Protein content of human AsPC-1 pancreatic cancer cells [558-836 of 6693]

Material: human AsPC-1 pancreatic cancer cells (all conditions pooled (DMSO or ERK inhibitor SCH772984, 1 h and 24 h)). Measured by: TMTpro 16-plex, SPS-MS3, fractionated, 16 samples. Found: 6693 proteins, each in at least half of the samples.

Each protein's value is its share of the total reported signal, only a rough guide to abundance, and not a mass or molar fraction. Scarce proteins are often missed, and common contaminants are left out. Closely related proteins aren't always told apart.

558. RPL23A Large ribosomal subunit protein uL23; 350 ppm
559. RPLP1 Large ribosomal subunit protein P1; 350 ppm
560. PSMA1 Proteasome subunit alpha type-1; 350 ppm
561. CNN2 Calponin-2; 350 ppm
562. GSS Glutathione synthetase; 350 ppm
563. NUDC Nuclear migration protein nudC; 350 ppm
564. DDOST Dolichyl-diphosphooligosaccharide--protein glycosyltransferase 48 kDa subunit; 350 ppm
565. SRI Sorcin; 350 ppm
566. UQCRC2 Cytochrome b-c1 complex subunit 2, mitochondrial; 350 ppm
567. SART3 Spliceosome associated factor 3, U4/U6 recycling protein; 350 ppm
568. MYO18A Unconventional myosin-XVIIIa; 350 ppm
569. HCFC1 Host cell factor 1; 350 ppm
570. ATP13A3 Polyamine-transporting ATPase 13A3; 340 ppm
571. YWHAH 14-3-3 protein eta; 340 ppm
572. TOMM70 Mitochondrial import receptor subunit TOM70; 340 ppm
573. UBA6 Ubiquitin-like modifier-activating enzyme 6; 340 ppm
574. STT3A Dolichyl-diphosphooligosaccharide--protein glycosyltransferase subunit STT3A; 340 ppm
575. SUPT16H FACT complex subunit SPT16; 340 ppm
576. NOP58 Nucleolar protein 58; 340 ppm
577. GNB1 Guanine nucleotide-binding protein G(I)/G(S)/G(T) subunit beta-1; 340 ppm
578. RPS19 Small ribosomal subunit protein eS19; 340 ppm
579. SULT1A1/SULT1A2 Sulfotransferase 1A1; 340 ppm
580. GOT1 Aspartate aminotransferase, cytoplasmic; 340 ppm
581. CAPZA1 F-actin-capping protein subunit alpha-1; 340 ppm
582. SULT1A4/SULT1A3 Sulfotransferase 1A4; 340 ppm
583. CAPZA2 F-actin-capping protein subunit alpha-2; 340 ppm
584. AP3D1 AP-3 complex subunit delta-1; 340 ppm
585. RTCB RNA-splicing ligase RtcB homolog; 340 ppm
586. KATNIP Katanin-interacting protein; 340 ppm
587. ILF2 Interleukin enhancer-binding factor 2; 340 ppm
588. RNF213 E3 ubiquitin-protein ligase RNF213; 340 ppm
589. CSDE1 Cold shock domain-containing protein E1; 340 ppm
590. ALDH3A2 Aldehyde dehydrogenase family 3 member A2; 340 ppm
591. RPL13A Large ribosomal subunit protein uL13; 340 ppm
592. PUF60 Poly(U)-binding-splicing factor PUF60; 340 ppm
593. PAK2 Serine/threonine-protein kinase PAK 2; 340 ppm
594. RPL24 Large ribosomal subunit protein eL24; 340 ppm
595. EIF4B Eukaryotic translation initiation factor 4B; 330 ppm
596. SET Protein SET; 330 ppm
597. MOV10 Helicase MOV-10; 330 ppm
598. CTNND1 Catenin delta-1; 330 ppm
599. WARS1 Tryptophan--tRNA ligase, cytoplasmic; 330 ppm
600. SRP9 Signal recognition particle 9 kDa protein; 330 ppm
601. EPB41L1 Band 4.1-like protein 1; 330 ppm
602. MYL6 Myosin light polypeptide 6; 330 ppm
603. PSMA5 Proteasome subunit alpha type-5; 330 ppm
604. RPS25 Small ribosomal subunit protein eS25; 330 ppm
605. SRP54 Signal recognition particle subunit SRP54; 330 ppm
606. SCFD1 Sec1 family domain-containing protein 1; 330 ppm
607. XPNPEP1 Xaa-Pro aminopeptidase 1; 330 ppm
608. PNP Purine nucleoside phosphorylase; 330 ppm
609. NAT10 RNA cytidine acetyltransferase; 330 ppm
610. DLST Dihydrolipoyllysine-residue succinyltransferase component of 2-oxoglutarate dehydrogenase complex, mitochondrial; 330 ppm
611. RPL32 Large ribosomal subunit protein eL32; 330 ppm
612. HNRNPA3 Heterogeneous nuclear ribonucleoprotein A3; 330 ppm
613. COTL1 Coactosin-like protein; 330 ppm
614. CCAR2 Cell cycle and apoptosis regulator protein 2; 330 ppm
615. HSD17B10 3-hydroxyacyl-CoA dehydrogenase type-2; 330 ppm
616. TRIM28 Transcription intermediary factor 1-beta; 330 ppm
617. HUWE1 E3 ubiquitin-protein ligase HUWE1; 320 ppm
618. RHOA Transforming protein RhoA; 320 ppm
619. OLA1 Obg-like ATPase 1; 320 ppm
620. RRM1 Ribonucleoside-diphosphate reductase large subunit; 320 ppm
621. PSMC4 26S proteasome regulatory subunit 6B; 320 ppm
622. ACAT1 Acetyl-CoA acetyltransferase, mitochondrial; 320 ppm
623. GPA33 Cell surface A33 antigen; 320 ppm
624. CYRIB CYFIP-related Rac1 interactor B; 320 ppm
625. PFKM ATP-dependent 6-phosphofructokinase, muscle type; 320 ppm
626. NOMO2 BOS complex subunit NOMO2; 320 ppm
627. CSTB Cystatin-B; 320 ppm
628. SEPTIN7 Septin-7; 320 ppm
629. SKP1 S-phase kinase-associated protein 1; 320 ppm
630. SRSF3 Serine/arginine-rich splicing factor 3; 320 ppm
631. APEH Acylamino-acid-releasing enzyme; 320 ppm
632. RUVBL2 RuvB-like 2; 310 ppm
633. CCDC22 Coiled-coil domain-containing protein 22; 310 ppm
634. TSPO Translocator protein; 310 ppm
635. PSMD12 26S proteasome non-ATPase regulatory subunit 12; 310 ppm
636. RPL27A Large ribosomal subunit protein uL15; 310 ppm
637. UACA Uveal autoantigen with coiled-coil domains and ankyrin repeats; 310 ppm
638. PSMD3 26S proteasome non-ATPase regulatory subunit 3; 310 ppm
639. DBNL Drebrin-like protein; 310 ppm
640. PRDX2 Peroxiredoxin-2; 310 ppm
641. SELENBP1 Methanethiol oxidase; 310 ppm
642. ABCE1 ATP-binding cassette sub-family E member 1; 310 ppm
643. FAT1 Protocadherin Fat 1; 310 ppm
644. PSMC5 26S proteasome regulatory subunit 8; 310 ppm
645. RBM12 RNA-binding protein 12; 310 ppm
646. VPS26A Vacuolar protein sorting-associated protein 26A; 310 ppm
647. PRMT1 Protein arginine N-methyltransferase 1; 310 ppm
648. APPL2 DCC-interacting protein 13-beta; 310 ppm
649. MAPRE1 Microtubule-associated protein RP/EB family member 1; 310 ppm
650. LETM1 Mitochondrial proton/calcium exchanger protein; 310 ppm
651. GFM1 Elongation factor G, mitochondrial; 310 ppm
652. HADH Hydroxyacyl-coenzyme A dehydrogenase, mitochondrial; 310 ppm
653. VCAN Versican core protein; 310 ppm
654. CAPZB F-actin-capping protein subunit beta; 310 ppm
655. ARHGAP1 Rho GTPase-activating protein 1; 310 ppm
656. INPP5D Phosphatidylinositol 3,4,5-trisphosphate 5-phosphatase 1; 310 ppm
657. OTUB1 Ubiquitin thioesterase OTUB1; 310 ppm
658. CPT1A Carnitine O-palmitoyltransferase 1, liver isoform; 310 ppm
659. RAB11A Ras-related protein Rab-11A; 310 ppm
660. ITGAV Integrin alpha-V; 310 ppm
661. DEK Protein DEK; 310 ppm
662. ATP5PO ATP synthase peripheral stalk subunit OSCP, mitochondrial; 310 ppm
663. PFKL ATP-dependent 6-phosphofructokinase, liver type; 310 ppm
664. HPRT1 Hypoxanthine-guanine phosphoribosyltransferase; 300 ppm
665. FBL rRNA 2'-O-methyltransferase fibrillarin; 300 ppm
666. SCP2 Sterol carrier protein 2; 300 ppm
667. RSL1D1 Ribosomal L1 domain-containing protein 1; 300 ppm
668. CDA Cytidine deaminase; 300 ppm
669. IDE Insulin-degrading enzyme; 300 ppm
670. PPA2 Inorganic pyrophosphatase 2, mitochondrial; 300 ppm
671. PSMC1 26S proteasome regulatory subunit 4; 300 ppm
672. RPL17 Large ribosomal subunit protein uL22; 300 ppm
673. GBE1 1,4-alpha-glucan-branching enzyme; 300 ppm
674. SDHA Succinate dehydrogenase [ubiquinone] flavoprotein subunit, mitochondrial; 300 ppm
675. PREP Prolyl endopeptidase; 300 ppm
676. RAB5C Ras-related protein Rab-5C; 300 ppm
677. UPF1 Regulator of nonsense transcripts 1; 300 ppm
678. RPS6 Small ribosomal subunit protein eS6; 300 ppm
679. HNRNPUL1 Heterogeneous nuclear ribonucleoprotein U-like protein 1; 300 ppm
680. PFDN6 Prefoldin subunit 6; 300 ppm
681. AK2 Adenylate kinase 2, mitochondrial; 300 ppm
682. PITRM1 Presequence protease, mitochondrial; 300 ppm
683. IMUP Immortalization up-regulated protein; 300 ppm
684. HNRNPF Heterogeneous nuclear ribonucleoprotein F; 300 ppm
685. OSBP Oxysterol-binding protein 1; 300 ppm
686. DNAJA2 DnaJ homolog subfamily A member 2; 300 ppm
687. RPS26/RPS26P11 Small ribosomal subunit protein eS26; 300 ppm
688. NCEH1 Neutral cholesterol ester hydrolase 1; 300 ppm
689. NOLC1 Nucleolar and coiled-body phosphoprotein 1; 300 ppm
690. TMOD3 Tropomodulin-3; 300 ppm
691. GDA Guanine deaminase; 300 ppm
692. MRPS27 Small ribosomal subunit protein mS27; 290 ppm
693. TNKS1BP1 182 kDa tankyrase-1-binding protein; 290 ppm
694. SEC13 Protein SEC13 homolog; 290 ppm
695. CARS1 Cysteine--tRNA ligase, cytoplasmic; 290 ppm
696. ETF1 Eukaryotic peptide chain release factor subunit 1; 290 ppm
697. PARP4 Protein mono-ADP-ribosyltransferase PARP4; 290 ppm
698. SPATS2L SPATS2-like protein; 290 ppm
699. ALDOC Fructose-bisphosphate aldolase C; 290 ppm
700. UGP2 UTP--glucose-1-phosphate uridylyltransferase; 290 ppm
701. AP2M1 AP-2 complex subunit mu; 290 ppm
702. UBAP2L Ubiquitin-associated protein 2-like; 290 ppm
703. RSU1 Ras suppressor protein 1; 290 ppm
704. SNRPD3 Small nuclear ribonucleoprotein Sm D3; 290 ppm
705. PRDX3 Thioredoxin-dependent peroxide reductase, mitochondrial; 290 ppm
706. CHMP4B Charged multivesicular body protein 4b; 290 ppm
707. DDT/DDTL D-dopachrome decarboxylase; 290 ppm
708. LARP1 La-related protein 1; 290 ppm
709. AP3B1 AP-3 complex subunit beta-1; 290 ppm
710. GCLC Glutamate--cysteine ligase catalytic subunit; 290 ppm
711. TKFC Triokinase/FMN cyclase; 290 ppm
712. BPNT1 3'(2'),5'-bisphosphate nucleotidase 1; 280 ppm
713. SMC2 Structural maintenance of chromosomes protein 2; 280 ppm
714. ESYT2 Extended synaptotagmin-2; 280 ppm
715. BTF3 Transcription factor BTF3; 280 ppm
716. NHERF1 Na(+)/H(+) exchange regulatory cofactor NHE-RF1; 280 ppm
717. STAU1 Double-stranded RNA-binding protein Staufen homolog 1; 280 ppm
718. SARS1 Serine--tRNA ligase, cytoplasmic; 280 ppm
719. DNAJB1 DnaJ homolog subfamily B member 1; 280 ppm
720. RALB Ras-related protein Ral-B; 280 ppm
721. HSD17B12 Very-long-chain 3-oxoacyl-CoA reductase; 280 ppm
722. HEXB Beta-hexosaminidase subunit beta; 280 ppm
723. NUP205 Nuclear pore complex protein Nup205; 280 ppm
724. PCK2 Phosphoenolpyruvate carboxykinase [GTP], mitochondrial; 280 ppm
725. SRRM2 Serine/arginine repetitive matrix protein 2; 280 ppm
726. RANGAP1 Ran GTPase-activating protein 1; 280 ppm
727. SRP68 Signal recognition particle subunit SRP68; 280 ppm
728. CALB2 Calretinin; 280 ppm
729. TSN Translin; 280 ppm
730. DDX46 Probable ATP-dependent RNA helicase DDX46; 280 ppm
731. YWHAQ 14-3-3 protein theta; 280 ppm
732. ALDH1A1 Aldehyde dehydrogenase 1A1; 280 ppm
733. HTATSF1 17S U2 SnRNP complex component HTATSF1; 280 ppm
734. PBDC1 Protein PBDC1; 280 ppm
735. RBM39 RNA-binding protein 39; 280 ppm
736. MISP Mitotic interactor and substrate of PLK1; 280 ppm
737. DDX18 ATP-dependent RNA helicase DDX18; 280 ppm
738. FUBP1 Far upstream element-binding protein 1; 270 ppm
739. SRSF1 Serine/arginine-rich splicing factor 1; 270 ppm
740. RPL11 Large ribosomal subunit protein uL5; 270 ppm
741. WASHC2A WASH complex subunit 2A; 270 ppm
742. CYB5B Cytochrome b5 type B; 270 ppm
743. MYO6 Unconventional myosin-VI; 270 ppm
744. PRPF6 Pre-mRNA-processing factor 6; 270 ppm
745. USP5 Ubiquitin carboxyl-terminal hydrolase 5; 270 ppm
746. EFHD2 EF-hand domain-containing protein D2; 270 ppm
747. MRTO4 mRNA turnover protein 4 homolog; 270 ppm
748. THRAP3 Thyroid hormone receptor-associated protein 3; 270 ppm
749. GDI1 Rab GDP dissociation inhibitor alpha; 270 ppm
750. AFG3L2 Mitochondrial inner membrane m-AAA protease component AFG3L2; 270 ppm
751. SBDS Ribosome maturation protein SBDS; 270 ppm
752. SUGT1 Protein SGT1 homolog; 270 ppm
753. STAT1 Signal transducer and activator of transcription 1-alpha/beta; 270 ppm
754. RBBP7 Histone-binding protein RBBP7; 270 ppm
755. TPM4 Tropomyosin alpha-4 chain; 270 ppm
756. TTLL12 Tubulin--tyrosine ligase-like protein 12; 270 ppm
757. DKC1 H/ACA ribonucleoprotein complex subunit DKC1; 270 ppm
758. KLC1 Kinesin light chain 1; 270 ppm
759. TOMM40 Mitochondrial import receptor subunit TOM40 homolog; 270 ppm
760. CORO1C Coronin-1C; 270 ppm
761. DBI Acyl-CoA-binding protein; 260 ppm
762. ELOB Elongin-B; 260 ppm
763. ITGA2 Integrin alpha-2; 260 ppm
764. CHD4 Chromodomain-helicase-DNA-binding protein 4; 260 ppm
765. SUB1 Activated RNA polymerase II transcriptional coactivator p15; 260 ppm
766. APMAP Adipocyte plasma membrane-associated protein; 260 ppm
767. PDHB Pyruvate dehydrogenase E1 component subunit beta, mitochondrial; 260 ppm
768. ZFR Zinc finger RNA-binding protein; 260 ppm
769. UQCRB Cytochrome b-c1 complex subunit 7; 260 ppm
770. ALDH18A1 Delta-1-pyrroline-5-carboxylate synthase; 260 ppm
771. GPD2 Glycerol-3-phosphate dehydrogenase, mitochondrial; 260 ppm
772. DNM1L Dynamin-1-like protein; 260 ppm
773. CSNK2A1/CSNK2A3 Casein kinase II subunit alpha; 260 ppm
774. GOLGB1 Golgin subfamily B member 1; 260 ppm
775. MCM4 DNA replication licensing factor MCM4; 260 ppm
776. PTPN11 Tyrosine-protein phosphatase non-receptor type 11; 260 ppm
777. EPS8 Epidermal growth factor receptor kinase substrate 8; 260 ppm
778. LAD1 Ladinin-1; 260 ppm
779. MACF1 Microtubule-actin cross-linking factor 1, isoforms 1/2/3/4/5; 260 ppm
780. NAMPT Nicotinamide phosphoribosyltransferase; 260 ppm
781. RAB3GAP2 Rab3 GTPase-activating protein non-catalytic subunit; 260 ppm
782. MTREX Exosome RNA helicase MTR4; 260 ppm
783. CD44 CD44 antigen; 260 ppm
784. STAT6 Signal transducer and activator of transcription 6; 260 ppm
785. ETHE1 Persulfide dioxygenase ETHE1, mitochondrial; 260 ppm
786. CAPN2 Calpain-2 catalytic subunit; 250 ppm
787. PLXNB2 Plexin-B2; 250 ppm
788. TRIP11 Thyroid receptor-interacting protein 11; 250 ppm
789. APEX1 DNA repair nuclease/redox regulator APEX1; 250 ppm
790. PFDN5 Prefoldin subunit 5; 250 ppm
791. EPCAM Epithelial cell adhesion molecule; 250 ppm
792. AP3M1 AP-3 complex subunit mu-1; 250 ppm
793. PSMB1 Proteasome subunit beta type-1; 250 ppm
794. MAPK1 Mitogen-activated protein kinase 1; 250 ppm
795. SAMM50 Sorting and assembly machinery component 50 homolog; 250 ppm
796. YBX1 Y-box-binding protein 1; 250 ppm
797. MSH6 DNA mismatch repair protein Msh6; 250 ppm
798. PDXK Pyridoxal kinase; 250 ppm
799. CTSB Cathepsin B; 250 ppm
800. PSMA7 Proteasome subunit alpha type-7; 250 ppm
801. PGLS 6-phosphogluconolactonase; 250 ppm
802. AP1G1 AP-1 complex subunit gamma-1; 250 ppm
803. PRRC2C Protein PRRC2C; 250 ppm
804. SPTA1 Spectrin alpha chain, erythrocytic 1; 250 ppm
805. SNRNP70 U1 small nuclear ribonucleoprotein 70 kDa; 250 ppm
806. ALPP Alkaline phosphatase, placental type; 250 ppm
807. AKR1A1 Aldo-keto reductase family 1 member A1; 250 ppm
808. STRAP Serine-threonine kinase receptor-associated protein; 250 ppm
809. TXNDC5 Thioredoxin domain-containing protein 5; 250 ppm
810. ATP6V1A V-type proton ATPase catalytic subunit A; 250 ppm
811. DCPS m7GpppX diphosphatase; 250 ppm
812. GPRC5A Retinoic acid-induced protein 3; 250 ppm
813. DRG1 Developmentally-regulated GTP-binding protein 1; 250 ppm
814. NMT1 Glycylpeptide N-tetradecanoyltransferase 1; 240 ppm
815. RAD21 Double-strand-break repair protein rad21 homolog; 240 ppm
816. GORASP2 Golgi reassembly-stacking protein 2; 240 ppm
817. CCAR1 Cell division cycle and apoptosis regulator protein 1; 240 ppm
818. CPPED1 Serine/threonine-protein phosphatase CPPED1; 240 ppm
819. NARS1 Asparagine--tRNA ligase, cytoplasmic; 240 ppm
820. CAMK2D Calcium/calmodulin-dependent protein kinase type II subunit delta; 240 ppm
821. ECPAS Proteasome adapter and scaffold protein ECM29; 240 ppm
822. RAD50 DNA repair protein RAD50; 240 ppm
823. DIS3L2 DIS3-like exonuclease 2; 240 ppm
824. SLC3A2 Amino acid transporter heavy chain SLC3A2; 240 ppm
825. MCM2 DNA replication licensing factor MCM2; 240 ppm
826. FKBP9 Peptidyl-prolyl cis-trans isomerase FKBP9; 240 ppm
827. RAB14 Ras-related protein Rab-14; 240 ppm
828. DPP9 Dipeptidyl peptidase 9; 240 ppm
829. RPL27 Large ribosomal subunit protein eL27; 240 ppm
830. EIF5 Eukaryotic translation initiation factor 5; 240 ppm
831. RALY RNA-binding protein Raly; 240 ppm
832. OPA1 Dynamin-like GTPase OPA1, mitochondrial; 240 ppm
833. ASL Argininosuccinate lyase; 240 ppm
834. COX4I1 Cytochrome c oxidase subunit 4 isoform 1, mitochondrial; 240 ppm
835. HPCAL1/HPCA Hippocalcin-like protein 1; 240 ppm
836. RPA1 Replication protein A 70 kDa DNA-binding subunit; 240 ppm